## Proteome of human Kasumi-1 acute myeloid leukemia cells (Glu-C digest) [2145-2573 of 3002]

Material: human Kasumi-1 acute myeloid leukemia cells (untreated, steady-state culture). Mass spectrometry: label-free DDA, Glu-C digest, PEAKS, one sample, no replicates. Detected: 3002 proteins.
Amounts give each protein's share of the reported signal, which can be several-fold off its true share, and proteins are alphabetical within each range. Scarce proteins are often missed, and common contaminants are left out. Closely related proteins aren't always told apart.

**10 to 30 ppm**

* AAR2
* ABITRAM
* ACADSB
* ACO1
* ACP2
* ADO
* AGPAT1
* ANAPC1
* ANKRD40
* AP3M1
* APTX
* AQR
* ARF5
* ARID2
* ARK2N
* ASAH1
* ASPH
* ATP6AP1
* AUH
* BAZ1A
* BAZ2A
* BDP1
* BLM
* BPTF
* BST2
* BUB3
* CAB39
* CALCOCO2
* CASP8AP2
* CAT
* CCDC85C
* CD320
* CDC73
* CDCA2
* CDCA8
* CEP170
* CHRAC1
* CIAO2A
* CNK3/IPCEF1
* CNOT2
* CNOT3
* CNOT9
* COG2
* COPS8
* COPS9
* COQ8A
* COX19
* COX6B1
* CRELD1
* CRTC3
* CTPS2
* CUTA
* CXorf38
* DBNL
* DDX28
* DDX55
* DEF6
* DHFR
* DHPS
* DHX29
* DMAP1
* DNAJB4
* DOCK4
* DOK3
* DOT1L
* DRG2
* DUSP12
* DUSP23
* DYNLL1
* EAF1
* EAF2
* EIF2AK4
* ELOC
* ELP1
* ELP6
* EMC3
* EMSY
* ERAL1
* ERAP2
* ERICH1
* EXOC1
* EXOC5
* EXOC7
* F11R
* FADD
* FAH
* FAM171A1
* FAM204A
* FAM3C
* FANCD2
* FGFR1OP2
* FHL3
* FSAF1
* GABPB1
* GBF1
* GFPT1
* GMIP
* GOLGA5
* GOSR1
* GSK3B
* GSPT2
* GSR
* HAUS3
* HAUS6
* HDAC6
* HDGFL3
* HMMR
* HNRNPUL1
* ICAM2
* IKBIP
* IKBKB
* IREB2
* ISYNA1
* KDM3A
* KIN
* KLC2
* KLC4
* KTI12
* LAIR1
* LANCL2
* LMO2
* LPIN1
* LRIF1
* LRSAM1
* LSG1
* LUC7L
* LXN
* MAF1
* MAP2K1
* MED15
* METTL14
* MGRN1
* MIA3
* MINK1
* MLKL
* MMUT
* MRPL3
* MRPL45
* MRPL9
* MRPS2
* MRPS25
* MTIF2
* MTMR6
* MVD
* MYL6B
* MYSM1
* MZT1
* NARS2
* NBN
* NDUFA9
* NFYB
* NIPSNAP2
* NKAP
* NOA1
* NOL9
* NOTCH1
* NRROS
* NT5C3A
* NUDT21
* NUDT9
* NXF1
* OAT
* OGFR
* PCLAF
* PHACTR4
* PHIP
* PIK3C3
* PIP4K2A
* PITPNB
* PLEKHA2
* PLOD1
* PLS1
* POLA1
* POLR2G
* POLR3D
* POLR3F
* PPFIBP1
* PPIL1
* PPIL2
* PPP1R18
* PPP3R1
* PPP4R3A
* PRKCB
* PRPF18
* PSMD7
* PTGES2
* PTGR2
* PTGS1
* PTPN18
* QTRT1
* RAB21
* RAB35
* RAP1A
* RBM22
* RBM34
* RBM6
* RECQL
* REL
* RELCH
* REST
* RFX1
* RNGTT
* RP9
* RPS13
* RRM2
* RRP36
* RWDD4
* RYR1
* SASS6
* SEL1L
* SELENOH
* SH3BP5L
* SH3GLB2
* SIL1
* SKIC3
* SLC12A2
* SLC19A1
* SLC3A2
* SLC7A5
* SLITRK5
* SLU7
* SMAP1
* SNAPIN
* SNRNP40
* SNX1
* SPAG5
* SPARC
* SPINDOC
* SPPL2B
* SPTBN4
* STX10
* SUGT1
* SURF4
* TAF6L
* TANC2
* TARDBP
* TBCC
* TCEAL4
* TDRKH
* TEFM
* TESC
* TIMM50
* TLK1
* TM9SF4
* TMEM165
* TMEM179B
* TMEM192
* TMEM59
* TNFRSF1A
* TP53BP2
* TRIM27
* TRIR
* TRMT10A
* TRMT13
* TRNT1
* TST
* TTC21B
* TYMS
* UBE2R2
* UBE2V2
* UFC1
* UFL1
* USP9X
* UTP25
* UXS1
* VDAC3
* VPS4A
* WDR46
* WRN
* XPNPEP1
* YAF2
* ZBTB33
* ZC3H14
* ZC3H4
* ZC3HC1
* ZDHHC5
* ZMPSTE24
* ZNF316
* ZNF385A
* ZNF579
* ZNHIT2
* ZZEF1

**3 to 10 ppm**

* ABRAXAS2
* ABT1
* ACADS
* ACTR1A
* AKAP9
* ASCC3
* ASL
* ATM
* ATRIP
* BLVRA
* BMI1
* BTBD2
* CA8
* CARHSP1
* CASC3
* CCDC14
* CCDC85B
* CCDC90B
* CCDC93
* CD151
* CDK9
* CENPC
* CFAP36
* CHCHD5
* CIB1
* CLPTM1L
* COA1
* COQ9
* CPNE2
* CPSF2
* DCP1A
* DHCR24
* DLG1
* DUS1L
* EP400
* ETNK1
* EYA3
* FAM91A1
* FAR1
* GALK2
* GIGYF2
* GPAA1
* GPX4
* HAUS4
* HIRA
* HNRNPLL
* HSPA4L
* IFT25
* IKBKG
* IL27RA
* IRGQ
* ISCU
* IVD
* KAT8
* KDM3B
* KDM6A
* KPNA4
* LAMTOR1
* LANCL1
* LCA5
* MAGT1
* MAPK8
* Mgu
* MIER1
* MLEC
* MOB2
* MRPL41
* MRPL58
* MYOF
* NAXD
* NCAPH
* NCOA6
* NDUFA12
* NECTIN1
* NR3C2
* NUB1
* NUDT19
* NVL
* OGDH
* PALM
* PIAS1
* PIAS2
* PIGBOS1
* POLDIP2
* POLR3G
* PSMB6
* PTPRA
* PUS7L
* QTRT2
* R3HDM2
* RAB6A
* RBFA
* RBM5
* RBMXL1
* RBMXL2
* RCSD1
* RNF214
* RPA3
* RPS15A
* RPS6KA4
* SCAMP4
* SEPTIN2
* SH3GL1
* SKAP2
* SLC12A9
* SLC27A2
* SLC39A14
* SMARCD1
* SMG8
* STK11IP
* STX12
* SYAP1
* SYK
* TAF5
* TCF12
* TJAP1
* TMEM120B
* TMEM87A
* TOR1AIP2
* TPRKB
* TRAPPC9
* TRIM44
* TTC33
* TUBA1C
* TUBGCP4
* TUT1
* UQCC2
* USF2
* USP34
* USP4
* UTP20
* VPS52
* WAS
* XPA
* XPOT
* XRN1
* ZBTB40
* ZC3H10
* ZCCHC7
* ZFAND1
* ZFAND5
* ZHX1
* ZKSCAN8
* ZNF131
* ZNF467
* ZNF800
* ZNRF2